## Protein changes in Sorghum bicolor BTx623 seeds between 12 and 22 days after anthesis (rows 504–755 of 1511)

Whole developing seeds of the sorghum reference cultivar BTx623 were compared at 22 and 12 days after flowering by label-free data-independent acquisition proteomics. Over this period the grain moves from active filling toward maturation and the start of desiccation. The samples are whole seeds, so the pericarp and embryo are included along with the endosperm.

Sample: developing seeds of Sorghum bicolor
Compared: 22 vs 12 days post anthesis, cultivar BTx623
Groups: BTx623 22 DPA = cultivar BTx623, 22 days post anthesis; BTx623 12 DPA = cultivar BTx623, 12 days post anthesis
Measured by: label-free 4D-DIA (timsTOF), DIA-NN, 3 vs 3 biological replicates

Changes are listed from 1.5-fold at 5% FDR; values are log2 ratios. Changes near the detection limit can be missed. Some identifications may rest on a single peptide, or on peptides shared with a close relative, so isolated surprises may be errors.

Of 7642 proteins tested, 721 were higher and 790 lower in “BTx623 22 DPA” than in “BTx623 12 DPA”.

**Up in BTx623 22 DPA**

| gene | accession | protein | log2 ratio |
| --- | --- | --- | --- |
| SORBI_3004G247200 | C5XZA1 | Endoplasmic reticulum transmembrane protein | +1.7 |
| SORBI_3002G362400 | C5XD70 | rRNA N-glycosylase | +1.7 |
| SORBI_3003G011000 | C5XKA2 | AAA+ ATPase domain-containing protein | +1.7 |
| SORBI_3002G396600 | C5X403 | DUF679 domain membrane protein 2 | +1.6 |
| SORBI_3006G096400 | A0A1B6PL66 | NADP-dependent oxidoreductase domain-containing protein | +1.6 |
| SORBI_3001G132400 | A0A1B6QIU0 | Plasma membrane ATPase | +1.6 |
| SORBI_3003G105600 | C5XF21 | NAC domain-containing protein | +1.6 |
| SORBI_3003G356400 | A0A1W0W0E8 | Uncharacterized protein | +1.6 |
| SORBI_3010G052600 | C5Z4W7 | AP2/ERF domain-containing protein | +1.6 |
| SORBI_3003G419400 | C5XHP8 | Peptidase A1 domain-containing protein | +1.6 |
| SORBI_3008G078900 | C5YTT7 | Enoyl reductase (ER) domain-containing protein | +1.6 |
| SORBI_3008G029300 | A0A1B6PB20 | CBS domain-containing protein | +1.6 |
| SORBI_3009G137500 | C5YXU8 | glutathione transferase | +1.6 |
| SORBI_3003G071901 | A0A1W0VW21 | Metallothionein-like protein | +1.6 |
| SORBI_3001G196700 | C5WW86 | Serine carboxypeptidase S28 family protein | +1.6 |
| SORBI_3007G131900 | A0A1Z5RAJ6 | Uncharacterized protein | +1.5 |
| SORBI_3001G292000 | A0A1Z5S869 | Haloacid dehalogenase-like hydrolase domain-containing protein Sgpp | +1.5 |
| SORBI_3003G252300 | A0A1B6Q593 | UspA domain-containing protein | +1.5 |
| SORBI_3009G009800 | C5YYF4 | Subtilisin-chymotrypsin inhibitor-2A | +1.5 |
| SORBI_3003G372600 | C5XRA0 | Uncharacterized protein | +1.5 |
| SORBI_3003G061300 | C5XP73 | pyruvate decarboxylase | +1.5 |
| SORBI_3001G309732 | A0A1Z5S8F2 | Uncharacterized protein | +1.5 |
| SORBI_3001G254600 | C5WM99 | Uncharacterized protein | +1.5 |
| SORBI_3002G042300 | A0A1W0W284 | Alpha/beta hydrolase fold-3 domain-containing protein | +1.5 |
| SORBI_3001G304700 | A0A1B6QM18 | Proline dehydrogenase | +1.5 |
| SORBI_3002G426700 | A0A1B6QGG6 | Negatively light-regulated protein | +1.5 |
| SORBI_3003G247000 | C5XFX7 | mannan endo-1,4-beta-mannosidase | +1.5 |
| SORBI_3003G082600 | C5XQS6 | EF-hand domain-containing protein | +1.5 |
| SORBI_3009G192100 | C5Z0T7 | Uncharacterized protein | +1.5 |
| SORBI_3004G066500 | C5XWW4 | Clp R domain-containing protein | +1.5 |
| SORBI_3003G356500 | C5XPT4 | Bifunctional inhibitor/plant lipid transfer protein/seed storage helical domain-containing protein | +1.5 |
| SORBI_3003G397500 | C5XFL0 | Uncharacterized protein | +1.5 |
| SORBI_3007G178100 | C5YH41 | RING-type domain-containing protein | +1.5 |
| SORBI_3007G096700 | C5YJW7 | Pollen Ole e 1 allergen and extensin family protein | +1.5 |
| SORBI_3002G379200 | A0A1B6QFL2 | Enoyl reductase (ER) domain-containing protein | +1.5 |
| SORBI_3001G149500 | C5WQH5 | Dehydrin 13 | +1.5 |
| SORBI_3001G518700 | C5WZX1 | Knottins-like domain-containing protein | +1.5 |
| SORBI_3002G077600 | C5XDC4 | Bifunctional inhibitor/plant lipid transfer protein/seed storage helical domain-containing protein | +1.4 |
| SORBI_3006G100332 | A0A1Z5RD34 | Pterin-binding domain-containing protein | +1.4 |
| SORBI_3009G149800 | C5YYN1 | Inhibitor I9 domain-containing protein | +1.4 |
| SORBI_3001G261444 | A0A109NDJ2 | Uncharacterized protein | +1.4 |
| SORBI_3001G227500 | A0A1Z5S6W7 | GTD-binding domain-containing protein | +1.4 |
| SORBI_3001G147300 | C5WQF6 | VOC domain-containing protein | +1.4 |
| SORBI_3002G055700 | C5XB39 | GH18 domain-containing protein | +1.4 |
| SORBI_3006G153600 | C5YCH5 | Isochorismatase-like domain-containing protein | +1.4 |
| SORBI_3009G118600 | C5YX98 | eRF1/Pelota-like N-terminal domain-containing protein | +1.4 |
| SORBI_3004G333700 | C5XV26 | EF-hand domain-containing protein | +1.4 |
| SORBI_3001G173500 | C5WT92 | DSBA-like thioredoxin domain-containing protein | +1.4 |
| SORBI_3003G422000 | C5XHS1 | Beta-1,3-glucanase | +1.3 |
| SORBI_3008G113700 | C5YP89 | Auxin-binding protein 4 | +1.3 |
| SORBI_3009G227201 | A0A1Z5R4W2 | Probable purine permease | +1.3 |
| SORBI_3002G366800 | A0A1B6QFH0 | RRM domain-containing protein | +1.3 |
| SORBI_3001G065800 | C5WY74 | Glutathione S-transferase | +1.3 |
| SORBI_3007G060000 | C5YHV6 | PB1 domain-containing protein | +1.3 |
| SORBI_3008G088851 | A0A1Z5R628 | Uncharacterized protein | +1.3 |
| SORBI_3005G015600 | A0A1Z5RG39 | Uncharacterized protein | +1.3 |
| SORBI_3003G343500 | C5XNZ0 | NADH:ubiquinone reductase (non-electrogenic) | +1.3 |
| SORBI_3009G129800 | C5YXM1 | Dienelactone hydrolase domain-containing protein | +1.3 |
| SORBI_3001G310500 | A0A1Z5S8F8 | Strictosidine synthase conserved region domain-containing protein | +1.3 |
| k2b | C5YXY4 | Beta-kafirin | +1.3 |
| SORBI_3007G211400 | C5YIS8 | Leucine-rich repeat-containing N-terminal plant-type domain-containing protein | +1.3 |
| SORBI_3010G104300 | C5Z7Y8 | SHSP domain-containing protein | +1.3 |
| SORBI_3009G071900 | A0A1B6P7B3 | Bifunctional inhibitor/plant lipid transfer protein/seed storage helical domain-containing protein | +1.3 |
| SORBI_3003G432700 | C5XIK1 | non-specific serine/threonine protein kinase | +1.3 |
| SORBI_3004G225100 | A0A194YS86 | CN hydrolase domain-containing protein | +1.3 |
| SORBI_3006G157900 | C5YCV8 | C2 domain-containing protein | +1.3 |
| SORBI_3004G026200 | C5XTR2 | Uncharacterized protein | +1.3 |
| SORBI_3005G215900 | C5Y7Z1 | Bowman-Birk serine protease inhibitors family domain-containing protein | +1.2 |
| SORBI_3009G247900 | C5YWI6 | Water stress and hypersensitive response domain-containing protein | +1.2 |
| SORBI_3009G100900 | C5YW81 | CASP-like protein | +1.2 |
| SORBI_3006G261700 | C5YA50 | DJ-1/PfpI domain-containing protein | +1.2 |
| k2g | C5XDL2 | Gamma-kafirin | +1.2 |
| SORBI_3009G186400 | C5Z0E2 | Bifunctional inhibitor/plant lipid transfer protein/seed storage helical domain-containing protein | +1.2 |
| SORBI_3010G021300 | A0A1W0VR45 | H15 domain-containing protein | +1.2 |
| SORBI_3001G404500 | A0A1B6QNS4 | Gamma-interferon-inducible lysosomal thiol reductase | +1.2 |
| SORBI_3001G087400 | C5X0A2 | HMA domain-containing protein | +1.2 |
| PR10 | Q4VQB2 | Pathogenesis-related protein 10b | +1.2 |
| SORBI_3010G267600 | C5Z1W6 | Senescence domain-containing protein | +1.2 |
| SORBI_3005G177600 | C5Y5V0 | GH18 domain-containing protein | +1.2 |
| SORBI_3003G088400 | C5XQX6 | Bowman-Birk serine protease inhibitors family domain-containing protein | +1.2 |
| 131L1.8 | Q5NKS5 | Starch synthase, chloroplastic/amyloplastic | +1.2 |
| SORBI_3002G274900 | C5X675 | Uncharacterized protein | +1.2 |
| SORBI_3001G442900 | C5WRM0 | Hikeshi-like domain-containing protein | +1.2 |
| SORBI_3010G091300 | A0A1W0VS36 | C2 domain-containing protein | +1.2 |
| Adh1 | O82430 | Alcohol dehydrogenase 1 | +1.2 |
| SORBI_3006G147900 | C5YCC7 | Uncharacterized protein | +1.2 |
| SORBI_3006G069300 | C5YFV4 | Carbonic anhydrase | +1.2 |
| SORBI_3002G356800 | C5XD22 | Uncharacterized protein | +1.2 |
| SORBI_3001G342900 | C5WWQ6 | Ubiquinone biosynthesis protein | +1.2 |
| SORBI_3009G131400 | A0A1Z5R2J2 | Peptidase A1 domain-containing protein | +1.2 |
| SORBI_3003G397200 | C5XFK8 | Uncharacterized protein | +1.2 |
| SORBI_3009G070700 | C5YUB8 | Acid phosphatase | +1.2 |
| SORBI_3004G028700 | A0A1Z5RKN1 | endo-polygalacturonase | +1.2 |
| SORBI_3003G217632 | A0A1W0VYG9 | DUF642 domain-containing protein | +1.2 |
| SORBI_3009G205800 | C5Z1F4 | Glycosyltransferase | +1.2 |
| SORBI_3009G040900 | A0A1B6P6F1 | Sucrose-phosphatase | +1.1 |
| SORBI_3004G113700 | C5XZF5 | C3H1-type domain-containing protein | +1.1 |
| SORBI_3004G314400 | C5XTI4 | UspA domain-containing protein | +1.1 |
| SORBI_3003G342000 | A0A1W0W084 | Uncharacterized protein | +1.1 |
| SORBI_3004G190200 | C5XVP8 | Aldose 1-epimerase | +1.1 |
| SORBI_3007G211300 | A0A1Z5RAZ7 | Ubiquitin thioesterase OTU | +1.1 |
| SORBI_3009G191801 | A0A1Z5R3C9 | Uncharacterized protein | +1.1 |
| SORBI_3007G078000 | A0A1B6PGB6 | protein-serine/threonine phosphatase | +1.1 |
| SORBI_3003G098800 | C5XEV5 | Uncharacterized protein | +1.1 |
| SORBI_3010G246400 | C5Z8T2 | Xyloglucan endotransglucosylase/hydrolase | +1.1 |
| SORBI_3002G407200 | C5X4U1 | Uncharacterized protein | +1.1 |
| SORBI_3001G500000 | C5WXU2 | FAD-binding domain-containing protein | +1.1 |
| SORBI_3001G339801 | A0A1Z5S8Y9 | EF-hand domain-containing protein | +1.1 |
| SORBI_3010G164500 | C5Z4J0 | Meiosis 5 | +1.1 |
| SORBI_3010G097400 | C5Z7H0 | Thiol-disulfide oxidoreductase DCC | +1.1 |
| SORBI_3007G028200 | C5YMW6 | Glycosyltransferase | +1.1 |
| SORBI_3006G139900 | A0A1Z5REH9 | Glycosyltransferase | +1.1 |
| SORBI_3001G424200 | A0A1B6QP58 | non-specific serine/threonine protein kinase | +1.1 |
| SORBI_3003G320500 | C5XMB2 | Phytocyanin domain-containing protein | +1.1 |
| SORBI_3005G103500 | A0A1B6PRF2 | Alcohol dehydrogenase 1 | +1.1 |
| SORBI_3001G243000 | C5X1F4 | HSF-type DNA-binding domain-containing protein | +1.1 |
| SORBI_3005G193700 | A0A1B6PTI3 | Alpha kafirin | +1.1 |
| SORBI_3002G243800 | C5X3U2 | Lipid-binding serum glycoprotein C-terminal domain-containing protein | +1.1 |
| SORBI_3003G162000 | C5XKI5 | Hydroxyethylthiazole kinase | +1.1 |
| SB20O07.17 | Q6JAG8 | Glycosyltransferase | +1.1 |
| SORBI_3009G052600 | C5Z0L4 | UspA domain-containing protein | +1.1 |
| SORBI_3003G301000 | C5XKR7 | Calcyclin-binding protein | +1.1 |
| SORBI_3002G228900 | A0A1B6QCZ3 | RRM domain-containing protein | +1.1 |
| SORBI_3002G020900 | C5X8P1 | Glycine-rich protein | +1.1 |
| SORBI_3001G440200 | A0A1B6QPE1 | Senescence domain-containing protein | +1.1 |
| SORBI_3001G405800 | A0A1B6QQB1 | J domain-containing protein | +1.1 |

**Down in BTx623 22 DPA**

| gene | accession | protein | log2 ratio |
| --- | --- | --- | --- |
| SORBI_3002G239000 | A0A1B6QD56 | Phytocyanin domain-containing protein | -1.3 |
| SORBI_3001G417200 | C5WPC6 | ATP synthase subunit b', chloroplastic | -1.3 |
| SORBI_3002G256000 | A0A1W0W5Q5 | Enoyl reductase (ER) domain-containing protein | -1.3 |
| SORBI_3004G339900 | A0A1Z5RR59 | Uncharacterized protein | -1.3 |
| SORBI_3004G024600 | C5XT69 | Lil3 protein | -1.3 |
| SORBI_3004G235200 | C5XYR1 | ATP synthase delta chain, chloroplastic | -1.3 |
| SORBI_3003G379800 | C5XEM0 | RING-type E3 ubiquitin transferase | -1.3 |
| psaC | A1E9X5 | Photosystem I iron-sulfur center | -1.3 |
| SORBI_3010G277600 | C5Z2L8 | Photosystem II stability/assembly factor | -1.3 |
| SORBI_3009G234600 | C5YVW5 | Chlorophyll a-b binding protein, chloroplastic | -1.3 |
| SORBI_3008G167400 | A0A1B6PE67 | Knottin scorpion toxin-like domain-containing protein | -1.3 |
| SORBI_3007G043000 | A0A1B6PFH4 | Factor of DNA methylation 1-5/IDN2 domain-containing protein | -1.3 |
| SORBI_3010G000500 | C5Z216 | Plastocyanin | -1.3 |
| SORBI_3003G058700 | A0A1B6Q1K6 | Protein phosphatase | -1.3 |
| SORBI_3002G347300 | C5XCA6 | Amine oxidase | -1.3 |
| SORBI_3003G197200 | A0A1W0VY40 | Fe2OG dioxygenase domain-containing protein | -1.3 |
| SORBI_3007G165800 | C5YMV0 | BAHD acyltransferase DCR | -1.3 |
| SORBI_3008G136000 | C5YPZ1 | Uncharacterized protein | -1.3 |
| psbE | A1E9U1 | Cytochrome b559 subunit alpha | -1.3 |
| SORBI_3003G078400 | C5XQP2 | Peptidase A1 domain-containing protein | -1.3 |
| SORBI_3010G189300 | A0A194YK35 | Chlorophyll a-b binding protein, chloroplastic | -1.3 |
| SORBI_3006G243500 | A0A1B6PNH0 | Alpha-N-acetylglucosaminidase | -1.3 |
| psbD | A1E9Q9 | Photosystem II D2 protein | -1.3 |
| SORBI_3001G502900 | C5WXW8 | Nicotiana lesion-inducing like | -1.3 |
| SORBI_3009G199601 | A0A1Z5R3K4 | Globin domain-containing protein | -1.2 |
| SORBI_3003G431700 | C5XIJ3 | Ferredoxin--NADP reductase, chloroplastic | -1.2 |
| SORBI_3010G143100 | A0A194YKA2 | Secreted protein | -1.2 |
| SORBI_3004G335800 | C5XV43 | Large ribosomal subunit protein bL9c | -1.2 |
| SORBI_3002G422500 | C5X5R0 | Uncharacterized protein | -1.2 |
| SORBI_3003G365200 | C5XQK1 | DUF7148 domain-containing protein | -1.2 |
| SORBI_3001G461600 | C5WTN5 | Cystatin domain-containing protein | -1.2 |
| rpl20 | A1E9U7 | Large ribosomal subunit protein bL20c | -1.2 |
| SORBI_3002G088200 | C5X1Z0 | Uncharacterized protein | -1.2 |
| SORBI_3003G246400 | C5XFW9 | Ribosomal protein L7/L12 C-terminal domain-containing protein | -1.2 |
| petB | A1E9V4 | Cytochrome b6 | -1.2 |
| psbC | A1E9R0 | Photosystem II CP43 reaction center protein | -1.2 |
| SORBI_3010G109500 | C5Z843 | Cyanobacterial aminoacyl-tRNA synthetase CAAD domain-containing protein | -1.2 |
| atpB | A1E9T1 | ATP synthase subunit beta, chloroplastic | -1.2 |
| SORBI_3002G040300 | C5XA77 | Uncharacterized protein | -1.2 |
| SORBI_3001G314200 | A0A1B6QM72 | Cyanobacterial aminoacyl-tRNA synthetase CAAD domain-containing protein | -1.2 |
| SORBI_3008G030600 | A0A1B6PBT7 | Non-specific lipid-transfer protein | -1.2 |
| SORBI_3003G359100 | C5XPV6 | Sedoheptulose-1,7-bisphosphatase, chloroplastic | -1.2 |
| SORBI_3002G152800 | C5X861 | Small ribosomal subunit protein cS22 | -1.2 |
| SORBI_3002G036000 | A0A1B6Q918 | (S)-2-hydroxy-acid oxidase | -1.2 |
| SORBI_3005G159600 | A0A1B6PST2 | TPX2 C-terminal domain-containing protein | -1.2 |
| SORBI_3004G317900 | C5XTL4 | Uncharacterized protein | -1.2 |
| SORBI_3002G338000 | C5XBI9 | Chlorophyll a-b binding protein, chloroplastic | -1.2 |
| SORBI_3003G002300 | A0A1W0VV81 | Sugar phosphate transporter domain-containing protein | -1.2 |
| SORBI_3003G005800 | A0A1B6Q0M4 | Salt stress root protein RS1 | -1.2 |
| SORBI_3002G189600 | A0A1W0W4W5 | J domain-containing protein | -1.2 |
| SORBI_3010G035400 | A0A1W0VR99 | DUF1995 domain-containing protein | -1.2 |
| SORBI_3002G030200 | C5X9F7 | 23 kDa subunit of oxygen evolving system of photosystem II | -1.2 |
| SORBI_3002G112400 | A0A1B6QAJ9 | PGR5-like protein 1A, chloroplastic | -1.2 |
| SORBI_3004G272100 | A0A194YRX7 | Phosphoribulokinase | -1.2 |
| SORBI_3001G344500 | C5WXJ1 | Sucrose synthase | -1.2 |
| atpA | A1E9S1 | ATP synthase subunit alpha, chloroplastic | -1.2 |
| SORBI_3001G382100 | C5X0U5 | Photosystem II repair protein PSB27-H1, chloroplastic | -1.2 |
| SORBI_3010G013900 | C5Z2V3 | MORF/ORRM1/DAG-like MORF domain-containing protein | -1.2 |
| atpF | A1E9S0 | ATP synthase subunit b, chloroplastic | -1.2 |
| SORBI_3010G011300 | A0A194YGQ4 | Bowman-Birk serine protease inhibitors family domain-containing protein | -1.2 |
| SORBI_3001G524900 | A0A1B6QQU9 | Large ribosomal subunit protein uL5c | -1.2 |
| SORBI_3003G430100 | C5XIH4 | Uncharacterized protein | -1.2 |
| SORBI_3006G075000 | C5YGA6 | Late embryogenesis abundant protein LEA-2 subgroup domain-containing protein | -1.2 |
| SORBI_3002G316700 | A0A1B6QEH8 | F-ATPase gamma subunit | -1.2 |
| SORBI_3004G300701 | A0A1Z5RQ85 | Leucine-rich repeat-containing N-terminal plant-type domain-containing protein | -1.2 |
| rpl16 | A1E9W2 | Large ribosomal subunit protein uL16c | -1.2 |
| SORBI_3005G178700 | C5Y5V8 | F-box/LRR-repeat protein 15/At3g58940/PEG3-like LRR domain-containing protein | -1.2 |
| SORBI_3006G146200 | A0A1B6PM07 | Uncharacterized protein | -1.2 |
| SAI | I0B6X1 | Soluble acid invertase | -1.2 |
| SORBI_3006G131900 | A0A1B6PLR5 | BHLH domain-containing protein | -1.2 |
| SORBI_3001G527900 | A0A1Z5SBQ5 | NAC-A/B domain-containing protein | -1.2 |
| SORBI_3003G250600 | C5XG10 | Glutaredoxin domain-containing protein | -1.2 |
| SORBI_3006G145500 | A0A1B6PM13 | Uncharacterized protein | -1.2 |
| SORBI_3006G185800 | C5YE56 | Subtilisin-like protease | -1.2 |
| SORBI_3003G324700 | A0A1B6Q6K8 | Protein CHLOROPLAST ENHANCING STRESS TOLERANCE, chloroplastic | -1.2 |
| 131L1.2 | Q5NKT1 | Putative magnesium-protoporphyrin IX methyltransferase | -1.1 |
| SORBI_3007G071500 | C5YIF3 | Photosystem II 10 kDa polypeptide, chloroplastic | -1.1 |
| psbB | A1E9V0 | Photosystem II CP47 reaction center protein | -1.1 |
| SORBI_3004G204500 | A0A194YQU0 | Protein HHL1, chloroplastic | -1.1 |
| SORBI_3009G059600 | C5Z120 | NAB domain-containing protein | -1.1 |
| petD | A1E9V5 | Cytochrome b6-f complex subunit 4 | -1.1 |
| SORBI_3005G087000 | C5Y7U2 | Chlorophyll a-b binding protein, chloroplastic | -1.1 |
| SORBI_3003G241300 | A0A1B6Q511 | NmrA-like domain-containing protein | -1.1 |
| SORBI_3005G168800 | C5Y5C9 | DJ-1/PfpI domain-containing protein | -1.1 |
| SORBI_3006G099900 | C5Y9D7 | Plantacyanin | -1.1 |
| SORBI_3010G241000 | A0A194YL80 | 33 kDa subunit of oxygen evolving system of photosystem II | -1.1 |
| SORBI_3003G071600 | C5XPZ2 | 3-oxo-5-alpha-steroid 4-dehydrogenase C-terminal domain-containing protein | -1.1 |
| SORBI_3010G001900 | A0A194YGJ4 | Acyl-coenzyme A oxidase | -1.1 |
| SORBI_3004G042000 | C5XUP9 | FAD/NAD(P)-binding domain-containing protein | -1.1 |
| SORBI_3007G004700 | C5YLG3 | Ferredoxin | -1.1 |
| SORBI_3003G230400 | C5XEG8 | 50S ribosomal protein L31 | -1.1 |
| SORBI_3007G100600 | C5YK12 | Phytocyanin domain-containing protein | -1.1 |
| SORBI_3007G166200 | A0A1B6PI58 | malate dehydrogenase (NADP(+)) | -1.1 |
| SORBI_3004G193400 | A0A194YQK0 | Photosystem II 5 kDa protein, chloroplastic | -1.1 |
| SORBI_3008G051000 | C5YSM6 | Mg-protoporphyrin IX chelatase | -1.1 |
| SORBI_3002G329600 | C5XAT4 | Uncharacterized protein | -1.1 |
| SORBI_3003G408000 | A0A1W0W196 | Large ribosomal subunit protein bL27c | -1.1 |
| SORBI_3005G101900 | C5Y1V4 | O-methyltransferase domain-containing protein | -1.1 |
| SORBI_3006G247800 | C5Y9I6 | Peroxidase | -1.1 |
| SORBI_3006G016900 | C5YC80 | Cysteine synthase | -1.1 |
| SORBI_3001G123300 | A0A1B6QIM7 | Uncharacterized protein | -1.1 |
| SORBI_3004G350000 | C5XW09 | Citrate transporter-like domain-containing protein | -1.1 |
| SORBI_3001G041800 | C5WW04 | Mg-protoporphyrin IX chelatase | -1.1 |
| SORBI_3009G219500 | C5YUZ2 | Tropinone reductase-like 3 | -1.1 |
| SORBI_3001G411300 | C5WNM7 | Large ribosomal subunit protein uL10c | -1.1 |
| SORBI_3003G047800 | C5XMU3 | Glycosyltransferase | -1.1 |
| SORBI_3001G427000 | C5WQ51 | Large ribosomal subunit protein uL4c | -1.1 |
| SORBI_3003G023000 | C5XL49 | RRM domain-containing protein | -1.1 |
| SORBI_3001G478100 | A0A1B6QQ39 | Peptidase A1 domain-containing protein | -1.1 |
| SORBI_3001G011700 | C5WSV9 | aspartate kinase | -1.1 |
| SORBI_3009G164100 | A0A1B6P8V3 | E2 ubiquitin-conjugating enzyme | -1.1 |
| SORBI_3004G007500 | A0A1Z5RKJ8 | hydroperoxide dehydratase | -1.1 |
| SORBI_3007G027200 | C5YMV6 | Glycosyltransferase | -1.1 |
| SORBI_3009G240600 | A0A1B6PA80 | Phospholipase A1 | -1.1 |
| SORBI_3005G089000 | C5Y862 | Alpha/beta hydrolase fold-3 domain-containing protein | -1.1 |
| SORBI_3003G017200 | A0A1B6Q0U9 | Uncharacterized protein | -1.1 |
| SORBI_3007G222600 | C5YJM3 | FAS1 domain-containing protein | -1.1 |
| SORBI_3001G396300 | C5WMH4 | CP12 domain-containing protein | -1.1 |
| SORBI_3002G122000 | C5X521 | Uncharacterized protein | -1.1 |
| SORBI_3008G039900 | C5YS41 | Glycine cleavage system P protein | -1.1 |
| SORBI_3002G348100 | C5XCB5 | Small ribosomal subunit protein uS15 N-terminal domain-containing protein | -1.1 |
| SORBI_3004G234100 | A0A194YR83 | phosphoglycerate mutase (2,3-diphosphoglycerate-dependent) | -1.1 |
| rps8 | A1E9W0 | Small ribosomal subunit protein uS8c | -1.1 |
| SORBI_3004G281900 | A0A1Z5RPE9 | 2-C-methyl-D-erythritol 2,4-cyclodiphosphate synthase | -1.1 |
| SORBI_3004G249800 | A0A194YRF9 | Cyanobacterial aminoacyl-tRNA synthetase CAAD domain-containing protein | -1.1 |
| SORBI_3002G306201 | A0A1W0W6M6 | peptidylprolyl isomerase | -1.1 |